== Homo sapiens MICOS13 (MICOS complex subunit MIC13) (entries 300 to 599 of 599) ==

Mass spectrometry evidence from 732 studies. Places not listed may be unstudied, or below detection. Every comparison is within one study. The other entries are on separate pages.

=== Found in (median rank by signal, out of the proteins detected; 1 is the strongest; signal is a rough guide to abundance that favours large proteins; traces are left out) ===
• motor cortex	rank 2000 of 3000 (1 study)
• T47D cells	rank 2600 of 5200 (4 studies, 1800 to 2900)
• HepG2 cells	rank 2900 of 6400 (14 studies, middle half 2200 to 4000)
• LS1034 cells	rank 3200 of 7900 (1 study)
• HSC-6 cells	rank 2100 of 3200 (1 study)
• giant cell tumor of bone cells	rank 3100 of 7000 (1 study)
• NB4 cells	rank 2600 of 4900 (2 studies, 2500 to 2700)
• TT cells	rank 3300 of 8100 (1 study)
• teratoma	rank 2100 of 3400 (1 study)
• kidney tubulointerstitium	rank 3000 of 6800 (1 study)
• WPMY-1 cells	rank 2000 of 3100 (1 study)
• Tig120 fibroblasts	rank 2200 of 3500 (1 study)
• EOL-1 cells	rank 2800 of 5900 (1 study)
• premotor cortex	rank 2200 of 3700 (1 study)
• foreskin fibroblasts	rank 2900 of 6000 (2 studies, 1700 to 4000)
• H1975 cells	rank 2000 of 3000 (1 study)
• KG-1a cells	rank 2900 of 6000 (1 study)
• A549-ACE2 cells (Homo sapiens with Severe acute respiratory syndrome coronavirus 2)	rank 2600 of 5000 (2 studies, 2300 to 2900)
• SK-N-BE(2)-C cells	rank 2600 of 4700 (1 study)
• SK-BR-3 cells	rank 2500 of 4400 (2 studies, 2000 to 3000)
• thyroid gland	rank 2400 of 4000 (1 study)
• RCC4 cells	rank 3000 of 6300 (1 study)
• cortical organoids	rank 2600 of 4900 (2 studies, 2000 to 3200)
• testis	rank 2900 of 5700 (1 study)
• 1321N1 cells	rank 3900 of 11000 (1 study)
• SNU-C5 cells (Homo sapiens with Escherichia coli)	rank 3600 of 9100 (1 study)
• SKOV3-IP1 cells	rank 3000 of 6300 (1 study)
• Ewing sarcoma xenograft tumors (Homo sapiens with Mus musculus)	rank 2800 of 5600 (1 study)
• HCT-15 cells	rank 2900 of 5900 (2 studies, 2400 to 3400)
• 2102Ep cells	rank 2200 of 3200 (1 study)
• GP2d cells	rank 3000 of 6200 (1 study)
• SUM159PT cells	rank 2800 of 5400 (2 studies, 2800 to 2900)
• CuFi-5 cells	rank 2300 of 3700 (1 study)
• Huh7 cells (Homo sapiens with MERS coronavirus)	rank 3200 of 6900 (1 study)
• craniopharyngioma	rank 2300 of 3600 (1 study)
• MDA-MB-231-LM2 cells	rank 2900 of 5600 (1 study)
• 1BR3-hTERT cells	rank 3300 of 7400 (1 study)
• blood	rank 2300 of 3400 (1 study)
• monocytes	rank 2300 of 3400 (2 studies, 2000 to 2600)
• SK-N-SH cells (Homo sapiens with West Nile virus)	rank 2200 of 3200 (1 study)
• SNU-C5 cells	rank 3500 of 8000 (1 study)
• SaOS-2 cells	rank 2900 of 5400 (2 studies, 1500 to 4300)
• NCI-H1975 cells	rank 3500 of 7900 (1 study)
• enteroids	rank 3100 of 6300 (1 study)
• bladder cancer cell lines	rank 2800 of 4900 (1 study)
• esophagus	rank 3100 of 6000 (1 study)
• liver metastasis	rank 3300 of 7000 (1 study)
• cardiac fibroblasts	rank 2500 of 3900 (1 study)
• KG-1 cells	rank 3100 of 6000 (1 study)
• hepatic stellate cells	rank 3200 of 6400 (1 study)
• brain	rank 2700 of 4700 (3 studies, 1100 to 3400)
• stem cell-derived cerebral organoids	rank 3000 of 5600 (1 study)
• MIA PaCa-2 cells	rank 3100 of 6100 (5 studies, 2400 to 4100)
• A549-ACE2 cells	rank 2700 of 4700 (2 studies, 2500 to 3000)
• MCF7 and T47D cells	rank 3400 of 7400 (1 study)
• cultured cancer cells	rank 3700 of 8300 (1 study)
• Caco-2 cells	rank 2900 of 5200 (3 studies, 2000 to 3000)
• peripheral blood mononuclear cells	rank 3100 of 5900 (3 studies, 1800 to 3500)
• LS180 cells	rank 4200 of 11000 (1 study)
• Flp-In 293 cells	rank 3500 of 7700 (1 study)
• CD8+ CAR-T cells	rank 3200 of 6400 (1 study)
• HFFF-TERT fibroblasts	rank 3400 of 6900 (2 studies, 2700 to 4000)
• MOLT-4 cells	rank 3000 of 5600 (2 studies, 2700 to 3300)
• white matter	rank 3400 of 6900 (1 study)
• colorectal cancer organoids	rank 3200 of 6200 (1 study)
• SD-1 cells	rank 3100 of 5700 (1 study)
• PSN1 cells	rank 3900 of 8900 (1 study)
• liver	rank 2900 of 5000 (12 studies, middle half 1700 to 3600)
• OVCAR-3 cells	rank 3800 of 8700 (2 studies, 1800 to 5900)
• Caco-2 cells (Homo sapiens with Severe acute respiratory syndrome coronavirus 2)	rank 2900 of 4900 (3 studies, 2000 to 3200)
• medulloblastoma	rank 3500 of 7200 (1 study)
• osteoblasts	rank 3500 of 7100 (1 study)
• OV81.2 cells	rank 3500 of 7200 (1 study)
• A-498 cells	rank 3600 of 7400 (1 study)
• LS174T cells	rank 2900 of 4700 (2 studies, 2200 to 3500)
• fibroblasts (Homo sapiens with Human betaherpesvirus 5)	rank 3400 of 6900 (1 study)
• T-REx-293 cells	rank 3500 of 7100 (2 studies, 2100 to 4900)
• breast tumor	rank 2800 of 4600 (3 studies, 1100 to 2800)
• NCI-H1568 cells	rank 3600 of 7200 (1 study)
• AC16 cells (Homo sapiens with Severe acute respiratory syndrome coronavirus 2)	rank 2800 of 4400 (1 study)
• HEK293T cells (Homo sapiens with Severe acute respiratory syndrome coronavirus 2)	rank 3100 of 5200 (1 study)
• BT-20 cells	rank 3800 of 8100 (1 study)
• hTERT RPE-1 cells	rank 3700 of 7800 (2 studies, 3700 to 3800)
• HFFF-TERT fibroblasts (Homo sapiens with Vaccinia virus)	rank 3600 of 6900 (2 studies, 3000 to 4100)
• ML-2 cells	rank 3300 of 5800 (1 study)
• placenta barrier model	rank 3600 of 7000 (1 study)
• NCI-H292 cells	rank 3300 of 6000 (1 study)
• HEL cells	rank 3200 of 5500 (1 study)
• urothelial cells (Homo sapiens with BK polyomavirus)	rank 3700 of 7500 (1 study)
• cancer-associated fibroblasts	rank 3500 of 6700 (2 studies, 2600 to 4500)
• BLM cells	rank 3800 of 7700 (1 study)
• BE(2)-C cells	rank 3700 of 7400 (1 study)
• HEK293 Flp-In cells	rank 4000 of 8400 (1 study)
• renal proximal tubular epithelial cells (Homo sapiens with BK polyomavirus)	rank 3800 of 7500 (1 study)
• induced pluripotent stem cells	rank 3800 of 7800 (5 studies, 3700 to 5000)
• renal proximal tubular epithelial cells	rank 3800 of 7500 (1 study)
• AsPC-1 cells	rank 3600 of 6700 (1 study)
• 143B cells	rank 3000 of 4500 (1 study)
• urothelial cells	rank 3800 of 7500 (1 study)
• A549 cells	rank 3700 of 6900 (17 studies, middle half 3000 to 4500)
• MRC-5 cells (Homo sapiens with Simian adenovirus Y25 with Severe acute respiratory syndrome coronavirus 2)	rank 3400 of 5900 (1 study)
• umbilical vein endothelial cells	rank 3300 of 5400 (3 studies, 1500 to 3600)
• endothelial cells	rank 3000 of 4300 (1 study)
• MRC-5 cells	rank 3500 of 5900 (1 study)
• fibroblasts (Homo sapiens with human cytomegalovirus)	rank 3700 of 6600 (1 study)
• SK-N-BE(2) cells	rank 3700 of 6800 (2 studies, 3300 to 4100)
• OVCAR-8 cells	rank 3600 of 6300 (2 studies, 3300 to 3900)
• HUVEC-CS cells	rank 3500 of 5900 (1 study)
• SK-MEL-147 cells	rank 4100 of 8000 (1 study)
• LNCaP AI cells	rank 3700 of 6700 (1 study)
• U-87 MG cells	rank 3400 of 5700 (2 studies, 1400 to 5500)
• HFF-1 cells	rank 3900 of 7200 (2 studies, 3100 to 4600)
• HAP1 cells	rank 3900 of 7100 (9 studies, middle half 3300 to 4200)
• MDA-MB-468 cells	rank 3600 of 6200 (4 studies, 1900 to 4900)
• iPSC-derived neuronal cells	rank 4100 of 7600 (1 study)
• iPSC-derived neural cells	rank 4200 of 8300 (1 study)
• brain microvascular endothelial cells	rank 3400 of 5300 (3 studies, 2700 to 3500)
• HaCaT cells	rank 3600 of 5800 (3 studies, 1200 to 3700)
• CD4+ T cells	rank 4200 of 7700 (2 studies, 3200 to 5200)
• myotubes	rank 3300 of 4800 (1 study)
• HaCaT cells (Homo sapiens with Human alphaherpesvirus 1)	rank 3700 of 5800 (1 study)
• A549-hACE2 cells	rank 4000 of 6700 (1 study)
• embryoid bodies	rank 4800 of 9500 (1 study)
• embryonic stem cells	rank 4400 of 8100 (4 studies, 2700 to 5900)
• HFFF-TERT fibroblasts (Homo sapiens with human cytomegalovirus)	rank 4200 of 7300 (1 study)
• A549-hACE2 cells (Homo sapiens with Severe acute respiratory syndrome coronavirus 2)	rank 4000 of 6700 (1 study)
• naive T cells	rank 3700 of 5400 (1 study)
• EGI-1 cells	rank 3800 of 5800 (1 study)
• Ewing sarcoma cells	rank 4300 of 7300 (1 study)
• luminal progenitor cells	rank 3800 of 5800 (1 study)
• MEG-01 cells	rank 4300 of 7400 (1 study)
• liver sinusoidal endothelial cells	rank 4200 of 6800 (1 study)
• OECM-1 cells	rank 4100 of 6700 (1 study)
• pancreas	rank 4000 of 6200 (1 study)
• breast	rank 4100 of 6600 (2 studies, 3500 to 4800)
• LX-2 cells	rank 4400 of 7300 (2 studies, 3800 to 4900)
• KBM-7 cells	rank 4500 of 7500 (1 study)
• COR-L24 cells	rank 4700 of 8500 (1 study)
• THP-1 macrophages (Homo sapiens with Vaccinia virus)	rank 4400 of 7200 (1 study)
• melanoma	rank 4000 of 6100 (2 studies, 3400 to 4700)
• KM12L4a cells	rank 3900 of 5600 (1 study)
• NCI-H660 cells	rank 5100 of 9500 (1 study)
• mesenchymal stem cells	rank 4200 of 6300 (1 study)
• iPS cells	rank 4500 of 7100 (2 studies, 2700 to 6300)
• colon goblet cells	rank 4400 of 6800 (1 study)
• SET-2 cells	rank 4100 of 5900 (1 study)
• VL-17A cells	rank 4200 of 6100 (1 study)
• MEL202 R625G-DEG cells	rank 4800 of 7900 (1 study)
• HFFF2 cells	rank 4400 of 6700 (1 study)
• OCI-Ly1 cells	rank 4800 of 7900 (1 study)
• HFFF2 cells (Homo sapiens with Human betaherpesvirus 5)	rank 4500 of 6800 (1 study)
• adrenal gland	rank 4300 of 6300 (1 study)
• metastatic pancreatic ductal adenocarcinoma tumor	rank 4700 of 7000 (1 study)
• ovarian tumor	rank 4800 of 7300 (3 studies, 2800 to 5300)
• cholangiocytes	rank 5000 of 7500 (1 study)
• H441 cells	rank 5000 of 7600 (3 studies, 2000 to 5500)
• mammary xenograft tumor (Homo sapiens with Mus musculus)	rank 5200 of 8100 (1 study)
• colon organoids	rank 5100 of 7500 (1 study)
• kidney tubular epithelial cells	rank 5800 of 9200 (1 study)

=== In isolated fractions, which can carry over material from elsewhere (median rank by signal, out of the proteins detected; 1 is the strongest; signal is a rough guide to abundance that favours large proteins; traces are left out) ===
• K562 cells, mitochondria insoluble fraction	rank 150 of 2700 (1 study)
• HCT116 cells, mitochondria	rank 210 of 2700 (1 study)
• SK-N-AS cells, plasma membrane	rank 400 of 4400 (1 study)
• HEK293T cells, mitochondria	rank 360 of 2800 (3 studies, 140 to 460)
• MCF-12F cells, mitochondria	rank 330 of 2100 (1 study)
• HEK293 cells, polysome fractions 9-10	rank 390 of 2900 (1 study)
• K562 cells, mitochondria	rank 430 of 3100 (1 study)
• SK-N-BE(2)-C cells, plasma membrane	rank 620 of 4900 (1 study)
• U2OS cells, mitochondria-enriched membranes	rank 590 of 3900 (1 study)
• HAP1 cells, mitochondria	rank 510 of 2700 (1 study)
• MDA-MB-231 cells, nucleus	rank 670 of 4600 (1 study)
• K562 cells, mitochondria soluble fraction	rank 480 of 2200 (1 study)
• AMO-1 cells, cell surface	rank 610 of 3400 (1 study)
• HEK293F cells, microsomes	rank 650 of 3500 (1 study)
• fibroblasts, mitochondria-enriched membranes	rank 610 of 3100 (1 study)
• MDA-MB-231 cells, mitochondria	rank 510 of 2100 (1 study)
• brain white matter, myelin	rank 800 of 4600 (1 study)
• HL-60 cells, nucleus	rank 530 of 1900 (1 study)
• MM.1S cells, cell surface	rank 680 of 2900 (1 study)
• U2OS cells, mitochondrial membranes	rank 760 of 3600 (1 study)
• NCI-H358 tumoroids, extracellular matrix extract	rank 640 of 2500 (1 study)
• HEK293 cells, mitochondria	rank 840 of 4200 (3 studies, 460 to 1100)
• MDA-MB-231 cells, membranes	rank 870 of 4300 (1 study)
• neuroblastoma xenograft, plasma membrane	rank 960 of 4300 (1 study)
• glioblastoma cells, mitochondria-associated membranes	rank 1300 of 7500 (1 study)
• SH-SY5Y cells, plasma membrane	rank 1100 of 4600 (1 study)
• SH-SY5Y cells, mitochondria	rank 880 of 3000 (1 study)
• angular gyrus, Sarkosyl-soluble fraction	rank 1100 of 4000 (1 study)
• engineered vascular tissue, soluble extract	rank 1600 of 8100 (1 study)
• foreskin fibroblasts, nucleus	rank 1200 of 4500 (1 study)
• IMR-90 cells, soluble fraction	rank 1500 of 7100 (1 study)
• PC-3 cells, membranes	rank 1300 of 4600 (1 study)
• engineered vascular tissue, ECM-enriched extract (guanidine)	rank 1800 of 7800 (1 study)
• IMR-90 cells, insoluble fraction	rank 2100 of 7300 (1 study)

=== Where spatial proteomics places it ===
• mitochondrion	Flp-In 293 cells, MRC-5 cells, HFFF2 cells, fibroblasts, liver, HEK293 cells, THP-1 cells, iNeurons, iPSC-CMs

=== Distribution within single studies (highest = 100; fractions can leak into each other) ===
• EBV B lymphoblastoid cells cell surface 100, SEM cells cell surface 66, BV-173 cells cell surface 61, TOM-1 cells cell surface 55, down to REH cells cell surface 29
• HL-60 cells 100, OCI-AML2 cells 93, PLB-985 cells 77, MM6 cells 76, down to SET-2 cells 17
• SU.86.86 cells 100, KYSE-270 cells 75, TT cells 27, COR-L24 cells 13
• HUVEC 100, iPSC-derived endothelial cells 86, induced pluripotent stem cells 14
• HuH-1 cells 100, SNU-182 cells 97, PLC/PRF/5 cells 92, Huh7 cells 72, down to PH5CH hepatocytes 34
• HPAC cells 100, PANC-1 cells 65, AsPC-1 cells 38, MIA PaCa-2 cells 20, down to Panc 10.05 cells 12
• HuH-1 cells 100, SNU-182 cells 97, PLC/PRF/5 cells 91, Huh7 cells 71, down to PH5CM-LTb1 cells 20
• fractions of HEK293T cells: whole 100, microsomes 46, SEC61b-positive ER membrane vesicles 41
• fractions of MDA-MB-231 cells: blebbisomes 100, motile vesicles 65, large extracellular vesicles 27, small extracellular vesicles 1

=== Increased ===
• human bone marrow-derived mesenchymal stromal cells expanded in culture | adipogenic differentiation (14 days) vs undifferentiated | 2.8x (n=5)
• surgically resected breast tissue from patients with triple-negative breast cancer | triple-negative breast tumor vs matched adjacent non-tumor tissue | 1.7x (n=9)
• human cerebral organoids derived from stem cells | day 43 vs day 0 of differentiation | 1.3x (n=4)
• human cerebral organoids derived from stem cells | day 70 vs day 0 of differentiation | 1.4x (n=4)
• 10-week cortical organoids differentiated from human induced pluripotent stem cells vs human induced pluripotent stem cells (UCLiOO017-A-1 line) | cortical organoids (BrainPhys medium) vs undifferentiated iPSCs | quantified only in BrainPhys organoid (n=3)
• human neocortex-derived neuroepithelial stem cell cultures | 60 days of differentiation vs undifferentiated stem cells | 2.4x (n=3)
• human neocortex-derived neuroepithelial stem cell cultures | 90 days of differentiation vs undifferentiated stem cells | 2.9x (n=3)
• human neocortex-derived neuroepithelial stem cell cultures | 120 days of differentiation vs undifferentiated stem cells | 3.1x (n=2)
• adipocytes differentiated in culture from stromal vascular fraction cells of human subcutaneous adipose tissue | rosiglitazone vs solvent control | 1.9x (n=7)
• human HCT-116 colon cancer cells | CB093 (24 h) vs DMSO | 2x (n=4)
• human induced pluripotent stem cells undergoing hepatogenic differentiation | day 12 of HC3X differentiation vs day 0 undifferentiated | 3.1x (n=4)
• human induced pluripotent stem cells undergoing hepatogenic differentiation | day 20 of HC3X differentiation vs day 0 undifferentiated | 4.4x (n=4)
• human HT-1080 cells | PSTK knockout vs wild type | 1.9x (n=5)
• NP-40-insoluble fraction of human IMR90 lung fibroblasts | replicative senescent vs proliferative | 1.9x (n=4)
• NP-40-insoluble fraction of human IMR90 lung fibroblasts | replicative senescent vs proliferative, both ATP-supplemented | 1.7x (n=4)
• proliferative early-passage human IMR90 lung fibroblasts | Inflachromene (5 days) vs untreated | 1.7x (n=3)
• induced hepatocytes differentiated from human iPSCs in culture vs human induced pluripotent stem cells | induced hepatocytes vs iPSCs, both control | 2.1x (n=5)
• human hiPSC-derived Ngn2-induced neurons vs human hiPSCs | Ngn2-induced neurons (18 days) vs hiPSCs | 5.3x (n=2)
• H9 human embryonic stem cells differentiating into induced neurons by NGN2 induction | day 4 vs day 0 of neuronal differentiation | 1.6x (n=2)
• H9 human embryonic stem cells differentiating into induced neurons by NGN2 induction | day 6 vs day 0 of neuronal differentiation | 1.5x (n=2)
• H9 human embryonic stem cells differentiating into induced neurons by NGN2 induction | day 8 vs day 0 of neuronal differentiation | 1.8x (n=2)
• H9 human embryonic stem cells differentiating into induced neurons by NGN2 induction | day 10 vs day 0 of neuronal differentiation | 1.8x (n=2); this study has 2 more such comparisons
• human iPSC-derived cells carrying doxycycline-inducible NGN2, cultured feeder-free | day 7 of neuronal induction vs undifferentiated iPSCs | 1.7x (n=3)
• human iPSC-derived cells carrying doxycycline-inducible NGN2, cultured feeder-free | day 14 of neuronal induction vs undifferentiated iPSCs | 1.8x (n=3)
• human iPSC-derived cardiomyocytes | day 60 vs day 5 of maturation, wild type | 6.8x (n=3)
• human iPSC-derived cardiomyocytes | day 60 vs day 5 of maturation, cTnC D65A mutant | 4.7x (n=3)
• human iPSC-derived endothelial cells vs human induced pluripotent stem cells | iPSC-derived endothelial cells (day 21) vs undifferentiated iPSCs | 5.8x (n=3)
• human induced pluripotent stem cells differentiated into keratinocytes in culture | passage 0 vs day 17 of differentiation | 2.8x (n=5)
• human Ff-I01 iPSCs differentiated into hepatocyte-like cells in 2D culture | day 7 of differentiation vs day 0 iPSCs | 2.1x (n=3)
• human Ff-I01 iPSCs differentiated into hepatocyte-like cells in 2D culture | day 9 of differentiation vs day 0 iPSCs | 1.7x (n=3)
• human Ff-I01 iPSCs differentiated into hepatocyte-like cells in 2D culture | day 11 of differentiation vs day 0 iPSCs | 1.8x (n=3)
• human Ff-I01 iPSCs differentiated into hepatocyte-like cells in 2D culture | day 13 of differentiation vs day 0 iPSCs | 2.7x (n=3); this study has 2 more such comparisons
• human K562 cells with SNORD127 gene inactivated | PMA vs untreated, in SNORD127-inactivated cells | 1.6x (n=3)
• iPSC-derived kidney organoids at day 25 of differentiation | hypoxia (1% O2, 48 h) then 5-day normoxic recovery vs normoxia at day 25 | 1.8x (n=4)
• immortalized human KM155C25 skeletal muscle satellite cells | differentiation day 4 (96 h) vs proliferating myoblasts (day -1) | 1.3x (n=3)
• human MCF7 breast cancer cells | long-term estrogen-deprived (LTED) vs parental, both serum-starved and unstimulated | 1.7x (n=3)
• human MCF7 breast cancer cells | long-term estrogen-deprived (LTED) cells in their own estrogen-free medium vs parental cells in normal medium | 2x (n=3)
• human MCF7 breast cancer cells | tamoxifen-resistant (TAMR) cells with 4-hydroxytamoxifen vs parental cells in normal medium | 1.7x (n=3)
• human MCF7 breast cancer cells | long-term estrogen deprivation vs parental regular medium | 1.7x (n=3)
• human MDA-MB-231 breast cancer cells | palbociclib (7 days) vs DMSO, serum-free medium for the last 24 h | 1.4x (n=3)
• human ReNcell neural stem cells differentiated into neurons | day 18 vs day 0 of neuronal induction, 2D culture | 1.4x (n=2)
• human SH-SY5Y neuroblastoma cells | retinoic acid in 10% FBS for 6 days vs undifferentiated | 1.8x (n=3)
• human SH-SY5Y neuroblastoma cells | retinoic acid in 3% FBS for 6 days vs undifferentiated | 1.6x (n=3)
• vastus lateralis skeletal muscle of adult men | long-term endurance training vs untrained, in men | 1.3x (n=9)
• human THP-1 leukemia cells | ERAP1 inhibitor compound 3 (10 µM, 6 days) vs DMSO control | 1.7x (n=3)
• PMA-differentiated human THP-1 macrophages vs human THP-1 cells | PMA-differentiated M0 macrophages vs undifferentiated THP-1 monocytes | 2.1x (n=3)
• human UM-Chor1 chordoma cells expressing Cas9 | TBXT-inhibiting DARPin D4 vs control DARPin E3_5, both with non-targeting sgRNA | 1.6x (n=3)

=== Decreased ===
• differentiated polarized monolayers of human ARPE-19 cells | LPS (24 h) vs untreated | 1.3x (n=3)
• human Calu-3 cells | SARS-CoV-2 infection (24 h) vs mock | 1.5x (n=3)
• primary normal human epidermal keratinocytes (NHEK) expanded in culture | UVA irradiation (7 days) vs unirradiated | quantified only in control 7 d (n=3)
• frontal cortex tissue homogenates from human donors | Alzheimer's disease (Braak 4-6) vs non-demented controls (Braak 0-3) | 2.3x (n=30)
• human HEK293 cells | MRPS27 knockout vs wild type | 2.4x (n=4)
• human HEK293 cells | MRPS31 knockout vs wild type | 2.9x (n=4)
• human HEK293 cells | COX6B1 knockout vs wild type | 1.8x (n=3)
• human HT-1080 cells | NCGC-6782 (1 µM, 24 h) vs DMSO | 1.6x (n=4)
• human HT-29 colorectal adenocarcinoma cells | 25 µM mitragynine (24 h) vs DMSO vehicle | 2.4x (n=5)
• human HT-29 colorectal adenocarcinoma cells | 50 µM mitragynine (24 h) vs DMSO vehicle | 1.9x (n=5)
• human induced pluripotent stem cells 201B7 vs human dermal fibroblasts HDF1388 in culture | iPSC 201B7 vs parental dermal fibroblasts | 3.3x (n=3)
• lysosomes isolated by Lyso-IP from human K562 CRISPRi cells (total lysosomal extract) | MYLIP knockdown vs non-targeting control | 1.5x (n=3)
• human LNCaP prostate cancer cells vs human RWPE-1 benign prostate epithelial cells | LNCaP prostate cancer cells vs benign RWPE-1 cells, both in MEM | 1.6x (n=3)
• human MDA-MB-231 breast cancer cells | NEDD4 siRNA knockdown vs control siRNA | 1.4x (n=3)
• human SKOV3-IP1 ovarian cancer cells | 500 nM decitabine vs untreated | 1.9x (n=3)
• sonicate fluid from arthroplasty components removed at revision surgery from people | periprosthetic joint infection vs non-infectious arthroplasty failure | 1.7x (n=24)
• human SW620 colorectal adenocarcinoma cells vs human SW480 colorectal adenocarcinoma cells | SW620 vs SW480 cells | 1.3x (n=3)
• uterine fibroid tissue from women undergoing surgery vs uterine myometrium tissue from women undergoing surgery for uterine fibroids | fibroid vs myometrium | 1.4x (n=39)
• tissue-engineered human veins | reconditioning with whole blood vs decellularized | 2x (n=15)

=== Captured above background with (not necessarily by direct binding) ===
• anti-FLAG pull-downs from human cells expressing FLAG-tagged constructs | RP11-433J24.5 microprotein pull-down vs FLAG control | 2.6x (n=3)
• anti-GFP pull-downs from human ERCC1-deficient cells expressing GFP constructs | GFP-ERCC1 R156W pull-down vs GFP alone, untreated | quantified only in R156W (n=4)
• anti-FLAG pull-downs from human HaCaT keratinocytes expressing FLAG-tagged dengue virus envelope protein | wild-type envelope pull-down vs control pull-down | 4.9x (n=3)
• anti-FLAG pull-downs from human HaCaT keratinocytes expressing FLAG-tagged dengue virus envelope protein | E273T envelope pull-down vs control pull-down | 9x (n=3)
• anti-FLAG pull-downs from human Flp-In T-REx HEK293 cells inducibly expressing V5-FLAG-tagged GCase or empty vector | wild-type GCase pull-down vs empty vector control | quantified only in WT GCase (n=2)
• anti-FLAG pull-downs from human Flp-In T-REx HEK293 cells inducibly expressing V5-FLAG-tagged GCase or empty vector | E326K GCase pull-down vs empty vector control | quantified only in E326K GCase (n=2)
• anti-FLAG pull-downs from human Flp-In T-REx HEK293 cells inducibly expressing V5-FLAG-tagged GCase or empty vector | L444P GCase pull-down vs empty vector control | quantified only in L444P GCase (n=2)
• immunoprecipitates from human HEK293 cells expressing mouse FAME | FAME immunoprecipitation vs negative control immunoprecipitation | 2.7x (n=6)
• anti-FLAG pull-downs of mitochondria from human HEK293 Flp-In T-REx cells | FLAG-TOM20 pull-down vs control pull-down | 12x (n=4)
• GFP-Trap pull-downs from human HEK293 cells overexpressing EGFP-tagged constructs | EGFP-MAST1 truncation mast27 pull-down vs EGFP alone | quantified only in MAST1 trunc 27 (n=3)
• GFP-Trap pull-downs from human HEK293 cells overexpressing EGFP-tagged constructs | EGFP-MAST1 truncation mast116 pull-down vs EGFP alone | quantified only in MAST1 trunc 116 (n=3)
• GFP-Trap pull-downs from human HEK293 cells overexpressing EGFP-tagged constructs | EGFP-MAST1 truncation mast168 pull-down vs EGFP alone | quantified only in MAST1 trunc 168 (n=3)
• Af1521 macrodomain pull-downs from human HEK293T cells expressing YFP-PARP14 vs empty control-bead pull-downs from human HEK293T cells expressing YFP-PARP14 | Af1521 beads vs empty beads, with macrodomain 1 mutant PARP14 expressed | quantified only in MD1 Af1521 (n=5, technical repeats)
• anti-FLAG pull-downs from mitochondria of human HEK293T cells | TOMM22-FLAG pull-down vs empty vector control | 3.4x (n=3)
• anti-FLAG pull-downs from mitochondria of human HEK293T cells | TOMM22-FLAG pull-down vs empty vector pull-down | 10x (n=4)
• anti-FLAG pull-downs from mitochondria of human HEK293T cells | TOMM22-FLAG pull-down vs empty vector pull-down, both after tBu-PhoX crosslinking | 6.7x (n=5)
• anti-FLAG pull-downs from human Huh7 cells expressing FLAG-tagged dengue virus envelope protein | wild-type envelope pull-down vs control pull-down | 11x (n=3)
• anti-FLAG pull-downs from human Huh7 cells expressing FLAG-tagged dengue virus envelope protein | E273T envelope pull-down vs control pull-down | 9.9x (n=3)
• anti-EVI1 immunoprecipitates from nuclear lysates of human MUTZ3 cells vs IgG control immunoprecipitates from nuclear lysates of human MUTZ3 cells | EVI1 IP vs IgG IP, in 4x PLASS control cells | quantified only in EVI1 IP PLASS (n=3)

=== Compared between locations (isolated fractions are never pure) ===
• FACS-sorted T cell populations from peripheral blood of healthy adult volunteers | MAIT cells vs non-MAIT CD8+ T cells | 2.8x higher (n=3)
• Homo sapiens CD4+ T cells | membrane/organelle fraction vs cytosol, resting cells | 5.7x higher (n=3)
• Homo sapiens | foreskin fibroblasts vs H9 embryonic stem cells | 1.4x higher (n=3)
• Homo sapiens | foreskin fibroblasts vs HS980 embryonic stem cells | 1.6x higher (n=3)
• Homo sapiens foreskin fibroblasts | nuclear vs cytoplasmic fraction, mock-infected | 4.5x higher (n=3)
• human HEK293T cells expressing cleavable epitope-tagged SEC61b | microsomes vs cell lysate | 2.2x lower (n=3)
• Homo sapiens | HUVECs vs iPSCs | 6.4x higher (n=3)
• Homo sapiens | liver sinusoidal endothelial cells vs hepatocytes | 4.4x lower (n=3)
• extracellular vesicles from human MDA-MB-231 breast cancer cells | MoVes vs small EVs | 260x higher (n=3)
• Homo sapiens | hSYN1::dTomato+ neurons vs SOX2::EGFP+ progenitors at day 60 | 1.6x higher (n=3)
• Homo sapiens | hSYN1::dTomato+ neurons vs SOX2::EGFP+ progenitors at day 90 | 1.6x higher (n=3)
• Homo sapiens cell surface | RS4;11 B-ALL cells vs EBV B lymphoblastoid cells | 2.1x lower (n=3)